**Plasmodium falciparum PF3D7_0323500 (Survival motor neuron-like protein)**

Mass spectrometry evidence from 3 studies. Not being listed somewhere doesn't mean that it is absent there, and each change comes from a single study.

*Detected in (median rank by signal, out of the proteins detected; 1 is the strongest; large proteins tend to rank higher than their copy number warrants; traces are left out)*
• asexual blood stage (Plasmodium falciparum with Homo sapiens) [no. 1400 of 5900 (1 study)]
• gametocytes [no. 1700 of 4300 (1 study)]
• cultured cells [no. 2000 of 3800 (2 studies, 1700 to 2200)]

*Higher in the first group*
• Plasmodium falciparum parasites in cultured human red blood cells, whole cell lysate | GID1 knockout vs wild type | 1.5× (n=5)